**Lrrfip2 (Uncharacterized protein), Cavia porcellus**

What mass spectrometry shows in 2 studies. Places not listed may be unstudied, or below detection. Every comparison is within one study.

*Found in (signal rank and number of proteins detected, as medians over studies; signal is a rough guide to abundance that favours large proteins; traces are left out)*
sclera; rank 2000 of 6100 (1 study)
retina; rank 2800 of 6600 (1 study)
choroid; rank 3000 of 6700 (1 study)

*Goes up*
left ventricle free wall of guinea pig hearts | aortic constriction plus isoproterenol heart failure vs sham control | 1.4-fold (n=4)

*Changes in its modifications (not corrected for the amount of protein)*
S271 phosphorylation (XP_013011749.1): left ventricle free wall of guinea pig hearts | aortic constriction plus isoproterenol heart failure vs sham control | 1.7-fold higher (n=4)
S316 phosphorylation (XP_013011749.1): left ventricle free wall of guinea pig hearts | aortic constriction plus isoproterenol heart failure vs sham control | 1.8-fold higher (n=4)
S320 phosphorylation (XP_013011749.1): left ventricle free wall of guinea pig hearts | aortic constriction plus isoproterenol heart failure vs sham control | 1.9-fold higher (n=4)